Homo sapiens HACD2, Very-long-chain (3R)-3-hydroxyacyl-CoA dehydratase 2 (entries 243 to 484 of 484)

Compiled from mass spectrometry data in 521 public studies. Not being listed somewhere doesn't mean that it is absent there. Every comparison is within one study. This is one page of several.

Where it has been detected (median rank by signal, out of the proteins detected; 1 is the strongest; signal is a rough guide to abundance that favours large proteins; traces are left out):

IMR-90 cells | no. 3700 of 7500 (1 study)
T-REx-293 cells | no. 4000 of 8900 (1 study)
SU.86.86 cells | no. 3800 of 7900 (1 study)
cerebral cortex | no. 3400 of 6200 (2 studies, 2800 to 3900)
THP-1 macrophages | no. 3200 of 5500 (1 study)
SKM-1 cells | no. 3300 of 6000 (1 study)
embryonic stem cells | no. 4100 of 9000 (3 studies, 2500 to 6400)
prefrontal cortex | no. 4000 of 8500 (1 study)
GP2d cells | no. 3400 of 6200 (1 study)
A549 cells (Homo sapiens with Influenza B virus) | no. 3200 of 5300 (1 study)
AsPC-1 cells | no. 3600 of 6700 (1 study)
A375 cells | no. 4100 of 9000 (1 study)
cardiac fibroblasts | no. 2800 of 3900 (1 study)
colorectal cancer organoids | no. 3500 of 6300 (2 studies, 3100 to 3900)
intermediate monocytes | no. 2800 of 4100 (1 study)
SIG-M5 cells | no. 3400 of 5800 (1 study)
bone marrow mesenchymal stem cells | no. 3700 of 7100 (1 study)
GSC456 glioblastoma stem cells | no. 3700 of 7000 (1 study)
MUTZ-3 cells | no. 2900 of 4200 (1 study)
right atrium | no. 3200 of 5200 (1 study)
esophagus | no. 3500 of 6000 (1 study)
peripheral blood mononuclear cells | no. 3400 of 5900 (1 study)
white matter | no. 3700 of 6900 (1 study)
induced pluripotent stem cells | no. 4000 of 7900 (5 studies, 3600 to 5500)
osteosarcoma cells | no. 3800 of 7100 (1 study)
Flp-In T-REx 293 cells | no. 4100 of 8300 (1 study)
enteroids | no. 3600 of 6300 (1 study)
HFFF-TERT fibroblasts (Homo sapiens with human cytomegalovirus) | no. 3900 of 7300 (1 study)
MDA-MB-231 cells | no. 3800 of 7000 (7 studies, 1200 to 6300)
MM1 cells | no. 3500 of 5900 (3 studies, 3000 to 4600)
HT-1080 cells | no. 3600 of 6200 (4 studies, 2700 to 5000)
mesenchymal stem cells | no. 3900 of 7200 (2 studies, 3700 to 4000)
heart | no. 3000 of 4400 (1 study)
HL-60 cells | no. 3200 of 4800 (2 studies, 2600 to 3700)
UT-7 cells | no. 3500 of 5900 (1 study)
embryoid bodies | no. 3900 of 7200 (1 study)
Capan-2 cells | no. 3200 of 4900 (1 study)
KM12 cells | no. 3400 of 5500 (2 studies, 2800 to 4100)
liver sinusoidal endothelial cells | no. 3900 of 6800 (1 study)
AGS cells | no. 3800 of 6500 (2 studies, 3000 to 4500)
U-937 cells | no. 3600 of 5800 (1 study)
heart left ventricle | no. 3900 of 6800 (2 studies, 3000 to 4700)
KYSE-270 cells | no. 4300 of 8300 (1 study)
COR-L24 cells | no. 4300 of 8500 (1 study)
tonsil | no. 3300 of 5000 (1 study)
MM6 cells | no. 3600 of 5900 (1 study)
tumor | no. 3700 of 6200 (1 study)
monocyte-derived macrophages | no. 3400 of 5000 (4 studies, 1300 to 3800)
SH-SY5Y cells | no. 4300 of 8100 (6 studies, 2100 to 5400)
giant cell tumor of bone cells | no. 4000 of 7000 (1 study)
liver metastasis | no. 4000 of 7000 (1 study)
cancer-associated fibroblasts | no. 3800 of 6400 (1 study)
TIG-3 cells | no. 3900 of 6700 (1 study)
HEL92.1.7 cells | no. 3700 of 5800 (1 study)
EOL-1 cells | no. 3700 of 5900 (1 study)
melanoma | no. 4100 of 7300 (1 study)
MDA-MB-468 cells | no. 4000 of 6700 (3 studies, 1800 to 5200)
UM-UC-3 cells | no. 3500 of 5200 (1 study)
HCCLM3 cells | no. 3700 of 5800 (1 study)
SW1463 cells | no. 4500 of 8600 (1 study)
prostate cancer organoids | no. 4100 of 7100 (1 study)
peripheral blood leukemia cells | no. 3700 of 5700 (2 studies, 3600 to 3900)
TT cells | no. 4500 of 8100 (1 study)
stem cell-derived cerebral organoids | no. 3700 of 5600 (1 study)
RS4;11 cells | no. 3800 of 5800 (1 study)
A549 cells (Homo sapiens with Simian adenovirus Y25 with Severe acute respiratory syndrome coronavirus 2) | no. 4000 of 6400 (1 study)
MRC-5 cells (Homo sapiens with Simian adenovirus Y25 with Severe acute respiratory syndrome coronavirus 2) | no. 3900 of 5900 (1 study)
VCaP cells | no. 4000 of 6300 (2 studies, 3100 to 4900)
HMy2.C1R cells | no. 4500 of 7700 (1 study)
pancreatic islets | no. 4300 of 6900 (1 study)
pericytes (Homo sapiens with Human immunodeficiency virus 1 with Severe acute respiratory syndrome coronavirus 2) | no. 4100 of 6500 (1 study)
kidney tubular epithelial cells | no. 4900 of 9200 (1 study)
cultured breast cell line | no. 4300 of 6900 (1 study)
KM12C cells | no. 4200 of 6800 (1 study)
SK-N-BE(2) cells | no. 4500 of 7600 (1 study)
OVCAR-8 cells | no. 4100 of 6300 (2 studies, 3800 to 4500)
osteoblasts | no. 4400 of 7100 (1 study)
skin organoid epidermis | no. 4400 of 7100 (1 study)
pericytes (Homo sapiens with Severe acute respiratory syndrome coronavirus 2) | no. 4200 of 6500 (1 study)
AML cells | no. 4000 of 5700 (1 study)
LS1034 cells | no. 4700 of 7900 (1 study)
sperm | no. 4400 of 6800 (2 studies, 3500 to 5300)
MV4-11 cells | no. 4600 of 7400 (3 studies, 3700 to 4600)
SNU-C5 cells (Homo sapiens with Escherichia coli) | no. 5200 of 9100 (1 study)
KM12SM cells | no. 4400 of 6700 (1 study)
LS180 cells | no. 5600 of 11000 (1 study)
PANC-1 cells | no. 4600 of 7200 (4 studies, 3700 to 5900)
mammary xenograft tumor (Homo sapiens with Mus musculus) | no. 5000 of 8100 (1 study)
A-498 cells | no. 4800 of 7400 (1 study)
OECM-1 cells | no. 4600 of 6700 (1 study)
MEL202 R625G-DEG cells | no. 5000 of 7900 (1 study)
PSN1 cells | no. 5300 of 8900 (1 study)
SNU-C5 cells | no. 5100 of 8000 (1 study)
NALM-6 cells | no. 5200 of 8100 (1 study)
fibroblasts (Homo sapiens with Murine respirovirus) | no. 5000 of 7300 (1 study)
retinal pigment epithelium | no. 5000 of 7100 (1 study)
OCI-Ly1 cells | no. 5300 of 7900 (1 study)
leukemic stem/progenitor cells | no. 5300 of 7800 (1 study)
hippocampal graft (Homo sapiens with Mus musculus) | no. 5300 of 7600 (1 study)
lentoid bodies | no. 5700 of 8700 (1 study)
D283 Med cells | no. 6100 of 9600 (1 study)
trophectoderm-like cells | no. 5900 of 8600 (1 study)

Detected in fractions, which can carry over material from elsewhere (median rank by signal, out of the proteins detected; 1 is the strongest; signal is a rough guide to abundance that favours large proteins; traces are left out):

HEK293T cells, SEC61b-positive ER membrane vesicles | no. 240 of 1700 (1 study)
SHEP21N cells, membranes | no. 400 of 3200 (1 study)
PNT2 cells, membranes | no. 450 of 3000 (1 study)
ARPE-19 cells, late endosomes | no. 410 of 2400 (1 study)
NGP cells, plasma membrane | no. 660 of 5500 (1 study)
Kelly cells, plasma membrane | no. 520 of 3400 (1 study)
lung adenocarcinoma cell lines, membranes | no. 440 of 2200 (1 study)
brain white matter, myelin | no. 720 of 4600 (1 study)
MIA PaCa-2 cells, cell surface | no. 400 of 1300 (1 study)
Huh7 cells, cytoplasm | no. 980 of 5700 (1 study)
IMR-5 cells, plasma membrane | no. 920 of 4500 (1 study)
NLF cells, plasma membrane | no. 920 of 4300 (1 study)
AMO-1 cells, cell surface | no. 930 of 3300 (1 study)
liver, microsomes | no. 1100 of 3800 (1 study)
HEK293T cells, microsomes | no. 1400 of 5600 (1 study)
Huh7 cells, nucleus | no. 1200 of 4200 (1 study)
neuroblastoma xenograft, plasma membrane | no. 1200 of 4300 (1 study)
A549 cells, early endosomes (Homo sapiens with Influenza A virus) | no. 1700 of 7400 (1 study)
foreskin fibroblasts, nucleus | no. 1300 of 4500 (1 study)
SH-SY5Y cells, plasma membrane | no. 1400 of 4600 (1 study)
glioblastoma cells, mitochondria-associated membranes | no. 1900 of 7500 (1 study)

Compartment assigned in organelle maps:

endoplasmic reticulum | MRC-5 cells, fibroblasts, U2OS cells, liver, HEK293 cells, SGBS adipocytes, THP-1 cells, iNeurons, A549 cells

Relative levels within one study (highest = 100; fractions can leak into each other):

upper aerodigestive tract cancer cell lines 100, thyroid cancer cells 70, central nervous system cancer cell lines 64, breast cancer cell lines 62, down to haematopoietic and lymphoid cancer cell lines 23
HCC70 cells 100, HCC1937 cells 69, MCF7 cells 64, HCC1954 cells 58, down to SK-BR-3 cells 37
hepatocytes 100, hepatic stellate cells 30, Kupffer cells 25, liver sinusoidal endothelial cells 7
HT-29 cells 100, RKO cells 65, induced pluripotent stem cells 34
SD-1 cells 100, ME-1 cells 84, PL-21 cells 78, MOLM-13 cells 74, down to Kasumi-1 cells 29
TMD5 cells 100, MHH-CALL-2 cells 96, NALM-16 cells 70, P30-OHKUBO cells 63, down to MOLT-3 cells 27
PNT2 cells membranes 100, Caco-2 cells membranes 46, SK-BR-3 cells membranes 29
CAL-33 cells 100, Jurkat cells 29, SK-N-AS cells 27, HEK293T cells 26
adipocytes 100, white adipose tissue 42, stromal vascular fraction 37
Hep3B cells 100, Huh7 cells 95, HepG2 cells 69, SNU-387 cells 67, down to SNU-182 cells 14
MCF7 cells 100, A431 cells 92, NCI-H1975 cells 53, SK-MEL-147 cells 51, down to Jurkat cells 29
HPAC cells 100, SW1990 cells 75, Panc 10.05 cells 59, AsPC-1 cells 45, down to PANC-1 cells 31
HepG2 cells 100, GAMG cells 74, A549 cells 39, LNCaP cells 30, down to K562 cells 1
Hep3B cells 100, Huh7 cells 96, PH5CM-LTb1 cells 92, HepG2 cells 69, down to SNU-182 cells 14
GIN31 cells membranes 100, GIN8 cells membranes 79, GIN28 cells membranes 41, astrocytes membranes 36
CaOV3 cells 100, SK-OV-3 cells 57, NIH:OVCAR-3 cells 53, KURAMOCHI cells 48, down to JHOC-5 cells 19
fractions of HEK293T cells: REEP5-positive ER membrane vesicles 100, microsomes 12, whole 5
fractions of HEK293T cells: SEC61b-positive ER membrane vesicles 100, microsomes 19, whole 6
fractions of MDA-MB-231 cells: motile vesicles 100, blebbisomes 62, large extracellular vesicles 58, small extracellular vesicles 14

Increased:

RTCB knockout vs non-targeting control, both pre-treated with interferon alpha, in human A549 lung adenocarcinoma cells pre-treated with interferon alpha: 16× (n=4)
3D culture vs 2D adherent culture, control shGFP cells, in human A673 Ewing sarcoma cells: 1.5× (n=3)
osteogenic induction for 14 days vs growth medium (day 0), mock control cells, in human ASC/TERT1 adipose-derived mesenchymal stem cells carrying an empty vector: 7.5× (n=3)
adipogenic differentiation (14 days) vs undifferentiated, in human bone marrow-derived mesenchymal stromal cells expanded in culture: 5.1× (n=5)
SARS-CoV infection vs mock, both vehicle-treated, in primary normal human bronchial epithelial cells (NHBE) grown in culture: 1.7× (n=6)
SARS-CoV-2 infection vs mock, both vehicle-treated, in primary normal human bronchial epithelial cells (NHBE) grown in culture: 1.8× (n=6)
cortical organoids (IDMA medium) vs undifferentiated iPSCs, in 10-week cortical organoids differentiated from human induced pluripotent stem cells vs human induced pluripotent stem cells (UCLiOO017-A-1 line): quantified only in IDMA organoid (n=3)
cortical organoids (BrainPhys medium) vs undifferentiated iPSCs, in 10-week cortical organoids differentiated from human induced pluripotent stem cells vs human induced pluripotent stem cells (UCLiOO017-A-1 line): quantified only in BrainPhys organoid (n=3)
Torin plus ATR inhibitor vs Torin alone, in cultured human cells (FamB set): 1.6× (n=4)
rosiglitazone vs solvent control, in adipocytes differentiated in culture from stromal vascular fraction cells of human subcutaneous adipose tissue: 3.2× (n=7)
doxycycline-induced EWSR1-FLI1 knockdown vs untreated, in human EW-1 Ewing sarcoma cells with doxycycline-inducible EWSR1-FLI1 shRNA: 2.2× (n=3)
STIL vs FOXJ1-negative epithelium, in laser-microdissected epithelial cells from human fallopian tube lesions and high-grade serous carcinoma: 1.5× (n=8)
ATP5F1B knockout vs wild type, in human HEK293 cells: 1.6× (n=3)
hypoxia (1% O2, 1 week) vs normoxia (21% O2), in human HEK293 wild-type cells: 2.4× (n=3)
simvastatin (25 µM, 48 h) vs vehicle control, in human HepG2 cells: 4.6× (n=3, technical repeats)
MERS-CoV infection (24 h) vs mock, in human Huh7 hepatoma cells: 1.3× (n=3)
Ngn2-induced neurons (18 days) vs hiPSCs, in human hiPSC-derived Ngn2-induced neurons vs human hiPSCs: 2.9× (n=2)
JC polyomavirus infection (day 28) vs mock infection, in small extracellular vesicles from the supernatant of human iPSC-derived astrocytes: 1.6× (n=4)
day 17 of differentiation vs day 0, in human induced pluripotent stem cells differentiated into keratinocytes in culture: 2.7× (n=5)
day 7 of neuronal differentiation vs undifferentiated iPSCs, in human KOLF2.1J iPSCs differentiated into neurons in culture: 1.6× (n=5)
day 4 of differentiation vs day 0 iPSCs, in human Ff-I01 iPSCs differentiated into hepatocyte-like cells in 2D culture: 6× (n=2)
day 7 of differentiation vs day 0 iPSCs, in human Ff-I01 iPSCs differentiated into hepatocyte-like cells in 2D culture: 5.6× (n=3)
day 9 of differentiation vs day 0 iPSCs, in human Ff-I01 iPSCs differentiated into hepatocyte-like cells in 2D culture: 5.2× (n=3)
day 11 of differentiation vs day 0 iPSCs, in human Ff-I01 iPSCs differentiated into hepatocyte-like cells in 2D culture: 10× (n=3); this study has 3 more such comparisons
apical-out suspension culture vs Matrigel culture, both in differentiation medium for 6 days, in human jejunal enteroids derived from adult stem cells: 2× (n=4)
compound T (48 h) vs DMSO, in human LNCaP cells: 2.5× (n=3)
tamoxifen-resistant (TAMR) vs parental, both serum-starved and unstimulated, in human MCF7 breast cancer cells: 1.6× (n=3)
wild-type CXCR4 overexpression vs control, in human MDA-MB-231 breast cancer cells: 2.3× (n=3)
doxycycline-induced EWSR1-FLI1 knockdown vs untreated, in human MHH-ES-1 Ewing sarcoma cells with doxycycline-inducible EWSR1-FLI1 shRNA: 1.8× (n=3)
day 59 duct-like organoids vs day 13 pancreatic progenitors, in pancreatic cells differentiated in vitro from human embryonic stem cell line HUES8: 2.6× (n=3)
500 nM brequinar (7 days) vs DMSO, in human PaTu-8902 pancreatic cancer cells: 1.5× (n=3)
5 uM brequinar (7 days) vs DMSO, in human PaTu-8902 pancreatic cancer cells: 1.8× (n=3)
day 3 vs day 0 of neuronal induction, 3D culture, in human ReNcell neural stem cells differentiated into neurons: 1.5× (n=2)
day 8 vs day 0 of neuronal induction, 3D culture, in human ReNcell neural stem cells differentiated into neurons: 1.8× (n=2)
day 18 vs day 0 of neuronal induction, 3D culture, in human ReNcell neural stem cells differentiated into neurons: 1.8× (n=2)
palbociclib 6 days vs 2 days, in human RPE1 cells arrested in G1 with palbociclib: 1.4× (n=3)
palbociclib alone (enlarged) vs palbociclib plus Torin1 for 6 days, in human RPE1 cells arrested in G1 with palbociclib: 1.3× (n=3)
rosiglitazone vs DMSO (8 days), in in vitro differentiated human SGBS adipocytes: 1.7× (n=3)
differentiated vs undifferentiated, wild type, in human SH-SY5Y neuroblastoma cells: 2.2× (n=3)
2 days after wounding vs 1 day after wounding, in full-thickness skin biopsies from leg wounds of healthy older adults: 2.1× (n=14)
FB23-2 (8 µM, 24 h) vs DMSO, in patient-derived SU-DIPGXIII diffuse midline glioma cells: 2.7× (n=3)
hypoxia vs normoxia, both at pH 7.4, in human SW1222 colorectal cancer cells: 2.5× (n=3)
2% DMSO vs N2B27 medium without DMSO, in human naive pluripotent stem cells differentiated in 2D culture toward trophectoderm: 1.8×
DON plus prostratin vs untreated, in human U937 promonocytic cells: 1.4× (n=3)

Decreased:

22Rv1 prostate cancer cells vs benign RWPE-1 cells, both in MEM, in human 22Rv1 prostate cancer cells vs human RWPE-1 benign prostate epithelial cells: 2.3× (n=3)
NS1 G184R vs NS1 G184 virus (dsRNA-binding mutant, F103/M106 background), in human A549 cells: 1.6× (n=6)
DZNep vs vehicle, mock-infected, in human A549-ACE2 cells: 1.6× (n=4)
SARS-CoV-2 infection vs mock, in primary human brain astrocytes cultured from healthy cortical tissue: 1.7× (n=3)
HIV-1 and SARS-CoV-2 co-infection vs mock, in primary human brain astrocytes cultured from healthy cortical tissue: 1.6× (n=3)
Torin vs DMSO, in cultured human cells (FamB set): 1.3× (n=4)
30 days of differentiation vs undifferentiated stem cells, in human neocortex-derived neuroepithelial stem cell cultures: 1.7× (n=3)
60 days of differentiation vs undifferentiated stem cells, in human neocortex-derived neuroepithelial stem cell cultures: 3.7× (n=3)
120 days of differentiation vs undifferentiated stem cells, in human neocortex-derived neuroepithelial stem cell cultures: 1.6× (n=2)
OX40L overexpression vs wild type, in human HEK293T cells: 2.2× (n=4)
venetoclax-azacitidine resistant subline vs parental, in human HL-60 acute myeloid leukemia cells: 1.9× (n=4)
25 µM mitragynine (24 h) vs DMSO vehicle, in human HT-29 colorectal adenocarcinoma cells: 2.3× (n=5)
50 µM mitragynine (24 h) vs DMSO vehicle, in human HT-29 colorectal adenocarcinoma cells: 3.1× (n=5)
LNCaP prostate cancer cells vs benign RWPE-1 cells, both in MEM, in human LNCaP prostate cancer cells vs human RWPE-1 benign prostate epithelial cells: 4.2× (n=3)
day 15 of differentiation vs day 0, wild type, in human LUHMES cells differentiated towards neurons in culture: 1.7× (n=3)
CL1-5 cell line vs CL1-0 cell line, in membrane proteins from human lung adenocarcinoma cell lines: 1.7× (n=3)
radioresistant OE33R vs parental radiosensitive OE33P, in human OE33 oesophageal adenocarcinoma cells: 1.8× (n=4)
PC3 prostate cancer cells vs benign RWPE-1 cells, both in MEM, in human PC3 prostate cancer cells vs human RWPE-1 benign prostate epithelial cells: 4.3× (n=3)
temozolomide for 6 days vs untreated, in human U251 glioblastoma cells under continuous temozolomide treatment: 5× (n=5)
temozolomide for 10 days vs untreated, in human U251 glioblastoma cells under continuous temozolomide treatment: 3.7× (n=5)

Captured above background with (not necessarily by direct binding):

HA-SARS-CoV-2 NSP6 pull-down vs control pull-down, in anti-HA pull-downs from human A549 cells expressing HA-tagged viral proteins: quantified only in SARS2 NSP6 (n=4)
calnexin-HA pull-down vs untagged-cell pull-down, mock-infected, in anti-HA pull-downs of ER-enriched post-mitochondrial fractions from human A549 cells: 4× (n=6)
3xFLAG-AMBRA1 pull-down vs 3xFLAG alone, in anti-FLAG pull-downs from human BT-16 atypical teratoid rhabdoid tumor cells: quantified only in BT16 AMBRA1 (n=5)
GFP-ERCC1 R156W pull-down vs GFP alone, after UV, in anti-GFP pull-downs from human ERCC1-deficient cells expressing GFP constructs: quantified only in R156W UV (n=4)
TXNDC15-GFP pull-down vs control IP, in GFP pull-downs from human cultured epithelial cells: quantified only in TXNDC15-GFP IP (n=2)
x-alk-IAA probe with UV vs without UV, in neutravidin pull-downs of clicked probe-labeled proteins from human epithelial cancer cells: quantified only in x-alk-IAA UV (n=4)
GFP-METTL9 pull-down vs GFP alone, in GFP-Trap pull-downs from human HEK-293 T-REx Flp-In cells: quantified only in GFP-METTL9 (n=3)
FAM134C homodimer pull-down vs Venus fragments alone, in anti-GFP pull-downs from human HEK293T cells transiently expressing split-Venus fragments: quantified only in FAM134C homodimer (n=3)
FAM134B BiCAP pull-down vs control vector pull-down, in anti-GFP BiCAP pull-downs from human HEK293T cells co-expressing V1 and V2 constructs: 2× (n=3)
FAM134B BiCAP pull-down vs control vector pull-down, both with Torin 1, in anti-GFP BiCAP pull-downs from human HEK293T cells co-expressing V1 and V2 constructs: 2.7× (n=3)
ER-tag anti-HA IP vs control-tag IP, in human HEK293T cells expressing EMC3-mScarlet epitope-tag constructs: quantified only in ER IP (n=3)
GFP-FAM134B pull-down vs GFP alone, in anti-GFP pull-downs from human U2OS cells: quantified only in FAM134B DMSO (n=3)
Cav-1 pull-down vs IgG isotype control pull-down, in anti-Cav-1 pull-downs from human XG-21 myeloma cells vs anti-IgG isotype control pull-downs from human XG-21 myeloma cells: quantified only in Cav-1 IP (n=5)

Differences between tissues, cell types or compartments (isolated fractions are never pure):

late vs early endosomes, infected without amphotericin B, in Homo sapiens A549 cells: 1.8× lower (n=3)
adipocyte-fraction EVs vs stromal vascular fraction EVs, in Homo sapiens extracellular vesicles: 2.2× higher (n=11)
primary adipocytes vs stromal vascular fraction, in Homo sapiens: 2.7× higher (n=7)
density fraction 4 (endo-lysosomal-enriched EVs) vs fraction 1 (plasma membrane-enriched EVs), in extracellular vesicles isolated by density gradient from postmortem brain tissue of individuals with Alzheimer's disease: 2.6× higher (n=8)
density fraction 7 (mitochondria-enriched EVs) vs fraction 4 (endo-lysosomal-enriched EVs), in extracellular vesicles isolated by density gradient from postmortem brain tissue of individuals with Alzheimer's disease: 2.7× higher (n=8)
density fraction 8 vs fraction 1, in extracellular vesicles isolated by density gradient from postmortem brain tissue of individuals with Alzheimer's disease: 3.1× higher (n=5)
membrane/organelle fraction vs cytosol, resting cells, in Homo sapiens CD4+ T cells: 4.8× higher (n=3)
isolated cerebral vessels vs bulk cortical tissue, in cortical brain tissue of healthy adult humans: 6.2× higher (n=4)
cultured fibroblasts vs cultured keratinocytes, in Homo sapiens: 2.2× lower (n=5)
foreskin fibroblasts vs H9 embryonic stem cells, in Homo sapiens: 1.3× higher (n=3)
nuclear vs cytoplasmic fraction, mock-infected, in Homo sapiens foreskin fibroblasts: 1.6× higher (n=3)
HCT116 vs HCT15 cells, both with BSA vehicle, in Homo sapiens: 1.5× lower (n=6)
microsomes vs cell lysate, in human HEK293T cells expressing cleavable epitope-tagged SEC61b: 2.7× higher (n=3)
hepatic stellate cells vs hepatocytes, in Homo sapiens: 3× lower (n=3)
HLE cells vs PH5CH hepatocytes, in Homo sapiens: 2.2× lower (n=3)
HT-29 cells vs iPSCs, in Homo sapiens: 3× higher (n=3)
KURAMOCHI vs CAOV3 cells, in Homo sapiens: 2× lower (n=6)
CD44-negative GLAST-negative oligodendrocyte-like cells vs CD44-positive GLAST-positive astrocyte-like cells, in sorted cells of the IDH1-mutant astrocytoma-derived line LGG275 after growth factor withdrawal: 2.1× lower (n=3)
liver sinusoidal endothelial cells vs hepatocytes, in Homo sapiens: 13× lower (n=3)
MoVes vs small EVs, in extracellular vesicles from human MDA-MB-231 breast cancer cells: 6.4× higher (n=3)
islets vs exocrine tissue, non-pregnant, in Homo sapiens: 1.6× lower (n=6)

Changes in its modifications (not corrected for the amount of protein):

S26 phosphorylation (Q6Y1H2): vvDD-IL2 vaccinia virus infection vs mock, in human PANC-1 pancreatic carcinoma cells: 2.8× higher (n=4)